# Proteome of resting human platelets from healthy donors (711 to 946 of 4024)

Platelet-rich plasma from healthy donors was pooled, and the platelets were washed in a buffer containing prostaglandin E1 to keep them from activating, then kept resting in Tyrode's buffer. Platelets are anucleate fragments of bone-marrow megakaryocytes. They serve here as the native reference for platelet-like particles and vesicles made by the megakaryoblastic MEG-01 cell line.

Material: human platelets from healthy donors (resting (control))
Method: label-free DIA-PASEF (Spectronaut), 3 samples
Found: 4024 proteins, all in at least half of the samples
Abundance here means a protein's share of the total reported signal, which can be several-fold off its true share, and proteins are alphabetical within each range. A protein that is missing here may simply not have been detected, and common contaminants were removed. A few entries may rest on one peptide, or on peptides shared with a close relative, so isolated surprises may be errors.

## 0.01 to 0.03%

| gene name | protein |
| --- | --- |
| ACOT7 | Cytosolic acyl coenzyme A thioester hydrolase |
| ACTR1B | Beta-centractin |
| AHNAK2 | Protein AHNAK2 |
| AKR1B1 | Aldo-keto reductase family 1 member B1 |
| ALDH16A1 | Aldehyde dehydrogenase family 16 member A1 |
| AP1G1 | AP-1 complex subunit gamma-1 |
| AP2B1 | AP-2 complex subunit beta |
| AP3D1 | AP-3 complex subunit delta-1 |
| APEH | Acylamino-acid-releasing enzyme |
| APPL2 | DCC-interacting protein 13-beta |
| ARF6 | ADP-ribosylation factor 6 |
| ARHGAP17 | Rho GTPase-activating protein 17 |
| ARHGAP4 | Rho GTPase-activating protein 4 |
| ASAP2 | Arf-GAP with SH3 domain, ANK repeat and PH domain-containing protein 2 |
| ASCC3 | Activating signal cointegrator 1 complex subunit 3 |
| ATIC | Bifunctional purine biosynthesis protein ATIC |
| ATP5PD | ATP synthase peripheral stalk subunit d, mitochondrial |
| BAX | Apoptosis regulator BAX |
| BET1 | BET1 homolog |
| BLVRB | Flavin reductase (NADPH) |
| BROX | BRO1 domain-containing protein BROX |
| BSG | Basigin |
| CASP6 | Caspase-6 |
| CD47 | Leukocyte surface antigen CD47 |
| CD55 | Complement decay-accelerating factor |
| CDC37 | Hsp90 co-chaperone Cdc37 |
| CERS2 | Ceramide synthase 2 |
| CHCHD3 | MICOS complex subunit MIC19 |
| CHMP2A | Charged multivesicular body protein 2a |
| CLEC1B | C-type lectin domain family 1 member B |
| CLIC4 | Chloride intracellular channel protein 4 |
| CLTA | Clathrin light chain A |
| CNPY3 | Protein canopy homolog 3 |
| CNST | Consortin |
| COPB2 | Coatomer subunit beta' |
| COPG1 | Coatomer subunit gamma-1 |
| COX5B | Cytochrome c oxidase subunit 5B, mitochondrial |
| COX7A2 | Cytochrome c oxidase subunit 7A2, mitochondrial |
| CRLF3 | Cytokine receptor-like factor 3 |
| CYC1 | Cytochrome c1, heme protein, mitochondrial |
| CYTH1 | Cytohesin-1 |
| DBI | Acyl-CoA-binding protein |
| DCTN1 | Dynactin subunit 1 |
| DCTN3 | Dynactin subunit 3 |
| DCXR | L-xylulose reductase |
| DIABLO | Diablo IAP-binding mitochondrial protein |
| DNM1 | Dynamin-1 |
| DPYSL2 | Dihydropyrimidinase-related protein 2 |
| ECE1 | Endothelin-converting enzyme 1 |
| ECH1 | Delta(3,5)-Delta(2,4)-dienoyl-CoA isomerase, mitochondrial |
| EEF1D | Elongation factor 1-delta |
| EIF2AK2 | Interferon-induced, double-stranded RNA-activated protein kinase |
| EIF2S1 | Eukaryotic translation initiation factor 2 subunit 1 |
| EIF3B | Eukaryotic translation initiation factor 3 subunit B |
| EIF4E | Eukaryotic translation initiation factor 4E |
| ENO3 | Beta-enolase |
| ENSA | Alpha-endosulfine |
| EPB41 | Protein 4.1 |
| EPS15L1 | Epidermal growth factor receptor substrate 15-like 1 |
| ERP44 | Endoplasmic reticulum resident protein 44 |
| ESYT2 | Extended synaptotagmin-2 |
| EXOC3L2 | Exocyst complex component 3-like protein 2 |
| FAM162A | Protein FAM162A |
| FASN | Fatty acid synthase |
| FKBP1C | Peptidyl-prolyl cis-trans isomerase FKBP1C |
| FKBP3 | Peptidyl-prolyl cis-trans isomerase FKBP3 |
| FLOT2 | Flotillin-2 |
| GALK1 | Galactokinase |
| GAPDHS | Glyceraldehyde-3-phosphate dehydrogenase, testis-specific |
| GARS1 | Glycine--tRNA ligase |
| GATD3 | Glutamine amidotransferase-like class 1 domain-containing protein 3, mitochondrial |
| GCLM | Glutamate--cysteine ligase regulatory subunit |
| GIPC3 | PDZ domain-containing protein GIPC3 |
| GK | Glycerol kinase |
| GLB1 | Beta-galactosidase |
| GLUD1 | Glutamate dehydrogenase 1, mitochondrial |
| GNB5 | Guanine nucleotide-binding protein subunit beta-5 |
| GNG11 | Guanine nucleotide-binding protein G(I)/G(S)/G(O) subunit gamma-11 |
| GOT1 | Aspartate aminotransferase, cytoplasmic |
| GOT2 | Aspartate aminotransferase, mitochondrial |
| GPX4 | Phospholipid hydroperoxide glutathione peroxidase GPX4 |
| GRHPR | Glyoxylate reductase/hydroxypyruvate reductase |
| GSPT1 | Eukaryotic peptide chain release factor GTP-binding subunit ERF3A |
| GSS | Glutathione synthetase |
| GUCY1B1 | Guanylate cyclase soluble subunit beta-1 |
| HADHA | Trifunctional enzyme subunit alpha, mitochondrial |
| HLA-E | HLA class I histocompatibility antigen, alpha chain E |
| HM13 | Signal peptide peptidase |
| HPRT1 | Hypoxanthine-guanine phosphoribosyltransferase |
| HSPA4 | Heat shock 70 kDa protein 4 |
| ICAM2 | Intercellular adhesion molecule 2 |
| IGHA2 | Immunoglobulin heavy constant alpha 2 |
| IGHG2 | Immunoglobulin heavy constant gamma 2 |
| ILVBL | 2-hydroxyacyl-CoA lyase 2 |
| IMMT | MICOS complex subunit MIC60 |
| IMPA1 | Inositol monophosphatase 1 |
| INAFM2 | Putative transmembrane protein INAFM2 |
| IQGAP1 | Ras GTPase-activating-like protein IQGAP1 |
| IST1 | IST1 homolog |
| ITGB5 | Integrin beta-5 |
| ITPR1 | Inositol 1,4,5-trisphosphate-gated calcium channel ITPR1 |
| KLC1 | Kinesin light chain 1 |
| LAMP2 | Lysosome-associated membrane glycoprotein 2 |
| LAMTOR1 | Ragulator complex protein LAMTOR1 |
| LAP3 | Cytosol aminopeptidase |
| LAT | Linker for activation of T-cells family member 1 |
| LCP1 | Plastin-2 |
| LMAN1 | Protein ERGIC-53 |
| LPCAT3 | Lysophospholipid acyltransferase 5 |
| LPP | Lipoma-preferred partner |
| LRRC57 | Leucine-rich repeat-containing protein 57 |
| LSM3 | U6 snRNA-associated Sm-like protein LSm3 |
| MAPK14 | Mitogen-activated protein kinase 14 |
| MATK | Megakaryocyte-associated tyrosine-protein kinase |
| MCTS1 | Malignant T-cell-amplified sequence 1 |
| MESD | LRP chaperone MESD |
| METAP2 | Methionine aminopeptidase 2 |
| MOB4 | MOB-like protein phocein |
| MOGS | Mannosyl-oligosaccharide glucosidase |
| MTDH | Protein LYRIC |
| MTMR12 | Myotubularin-related protein 12 |
| MTPN | Myotrophin |
| MYCBP | c-Myc-binding protein |
| MYDGF | Myeloid-derived growth factor |
| MYO18A | Unconventional myosin-XVIIIa |
| MYO1C | Unconventional myosin-Ic |
| NDUFA9 | NADH dehydrogenase [ubiquinone] 1 alpha subcomplex subunit 9, mitochondrial |
| NDUFS2 | NADH dehydrogenase [ubiquinone] iron-sulfur protein 2, mitochondrial |
| NDUFS3 | NADH dehydrogenase [ubiquinone] iron-sulfur protein 3, mitochondrial |
| NIPSNAP3B | Protein NipSnap homolog 3B |
| NSF | Vesicle-fusing ATPase |
| NT5C | 5'(3')-deoxyribonucleotidase, cytosolic type |
| OXSR1 | Serine/threonine-protein kinase OSR1 |
| PABPC1 | Polyadenylate-binding protein 1 |
| PACSIN2 | Protein kinase C and casein kinase substrate in neurons protein 2 |
| PDE3A | cGMP-inhibited 3',5'-cyclic phosphodiesterase 3A |
| PDHB | Pyruvate dehydrogenase E1 component subunit beta, mitochondrial |
| PEAR1 | Platelet endothelial aggregation receptor 1 |
| PGK2 | Phosphoglycerate kinase 2 |
| PGM2 | Phosphopentomutase |
| PGRMC2 | Membrane-associated progesterone receptor component 2 |
| PIRT | Phosphoinositide-interacting protein |
| PLS3 | Plastin-3 |
| PLXDC2 | Plexin domain-containing protein 2 |
| PNMA3 | Paraneoplastic antigen Ma3 |
| PPP1R12A | Protein phosphatase 1 regulatory subunit 12A |
| PPP1R14A | Protein phosphatase 1 regulatory subunit 14A |
| PPP1R3E | Protein phosphatase 1 regulatory subunit 3E |
| PPP1R9B | Neurabin-2 |
| PRNP | Major prion protein |
| PROSER2 | Proline and serine-rich protein 2 |
| PSMA3 | Proteasome subunit alpha type-3 |
| PSMA7 | Proteasome subunit alpha type-7 |
| PSMB1 | Proteasome subunit beta type-1 |
| PSMB3 | Proteasome subunit beta type-3 |
| PSMB4 | Proteasome subunit beta type-4 |
| PSMC1 | 26S proteasome regulatory subunit 4 |
| PSMC6 | 26S proteasome regulatory subunit 10B |
| PSMD11 | 26S proteasome non-ATPase regulatory subunit 11 |
| PSMD12 | 26S proteasome non-ATPase regulatory subunit 12 |
| PSMD2 | 26S proteasome non-ATPase regulatory subunit 2 |
| PSMD3 | 26S proteasome non-ATPase regulatory subunit 3 |
| PSMD7 | 26S proteasome non-ATPase regulatory subunit 7 |
| PSME2 | Proteasome activator complex subunit 2 |
| PTGES3 | Prostaglandin E synthase 3 |
| PTP4A2 | Protein tyrosine phosphatase type IVA 2 |
| PTPRA | Receptor-type tyrosine-protein phosphatase alpha |
| RAB11A | Ras-related protein Rab-11A |
| RAB18 | Ras-related protein Rab-18 |
| RAB21 | Ras-related protein Rab-21 |
| RAB5B | Ras-related protein Rab-5B |
| RAP1GAP2 | Rap1 GTPase-activating protein 2 |
| RAP1GDS1 | Rap1 GTPase-GDP dissociation stimulator 1 |
| RAP2B | Ras-related protein Rap-2b |
| RASGRP3 | Ras guanyl-releasing protein 3 |
| RPS6KA3 | Ribosomal protein S6 kinase alpha-3 |
| RRAS | Ras-related protein R-Ras |
| S100A6 | Protein S100-A6 |
| SAMM50 | Sorting and assembly machinery component 50 homolog |
| SARS1 | Serine--tRNA ligase, cytoplasmic |
| SDHA | Succinate dehydrogenase [ubiquinone] flavoprotein subunit, mitochondrial |
| SDHB | Succinate dehydrogenase [ubiquinone] iron-sulfur subunit, mitochondrial |
| SEC24C | Protein transport protein Sec24C |
| SEC31A | Protein transport protein Sec31A |
| SEC63 | Translocation protein SEC63 homolog |
| SERPINE2 | Glia-derived nexin |
| SERPINH1 | Serpin H1 |
| SFXN1 | Sideroflexin-1 |
| SFXN3 | Sideroflexin-3 |
| SH3GLB1 | Endophilin-B1 |
| SLAIN2 | SLAIN motif-containing protein 2 |
| SLC25A11 | Mitochondrial 2-oxoglutarate/malate carrier protein |
| SLC4A1 | Band 3 anion transport protein |
| SLFN14 | Protein SLFN14 |
| SPTB | Spectrin beta chain, erythrocytic |
| SPTBN1 | Spectrin beta chain, non-erythrocytic 1 |
| STK38 | Serine/threonine-protein kinase 38 |
| STT3A | Dolichyl-diphosphooligosaccharide--protein glycosyltransferase subunit STT3A |
| STXBP1 | Syntaxin-binding protein 1 |
| SULT1A3/SULT1A4 | Sulfotransferase 1A3 |
| TAGLN3 | Transgelin-3 |
| TANGO2 | Transport and Golgi organization protein 2 homolog |
| TAOK1 | Serine/threonine-protein kinase TAO1 |
| TAPBP | Tapasin |
| TBCA | Tubulin-specific chaperone A |
| TBCB | Tubulin-folding cofactor B |
| TDRP | Testis development-related protein |
| TFG | Protein TFG |
| TGFB1 | Transforming growth factor beta-1 proprotein |
| TGFB1I1 | Transforming growth factor beta-1-induced transcript 1 protein |
| TMBIM1 | Protein lifeguard 3 |
| TMED7 | Transmembrane emp24 domain-containing protein 7 |
| TMEM109 | Voltage-gated monoatomic cation channel TMEM109 |
| TMEM30A | Cell cycle control protein 50A |
| TMEM43 | Transmembrane protein 43 |
| TNIK | TRAF2 and NCK-interacting protein kinase |
| TNPO1 | Transportin-1 |
| TPT1 | Translationally-controlled tumor protein |
| TRIP10 | Cdc42-interacting protein 4 |
| TSC22D3 | TSC22 domain family protein 3 |
| TSPAN9 | Tetraspanin-9 |
| TTLL12 | Tubulin--tyrosine ligase-like protein 12 |
| TTR | Transthyretin |
| UBE2D2 | Ubiquitin-conjugating enzyme E2 D2 |
| UBE2V2 | Ubiquitin-conjugating enzyme E2 variant 2 |
| UBR4 | E3 ubiquitin-protein ligase UBR4 |
| UQCRC1 | Cytochrome b-c1 complex subunit 1, mitochondrial |
| USP47 | Ubiquitin carboxyl-terminal hydrolase 47 |
| USP5 | Ubiquitin carboxyl-terminal hydrolase 5 |
| USP9X | Ubiquitin carboxyl-terminal hydrolase 9X |
| UTRN | Utrophin |
| VAMP7 | Vesicle-associated membrane protein 7 |
| VAT1 | Synaptic vesicle membrane protein VAT-1 homolog |
| VWA5A | von Willebrand factor A domain-containing protein 5A |
| WARS1 | Tryptophan--tRNA ligase, cytoplasmic |
| WASF2 | Actin-binding protein WASF2 |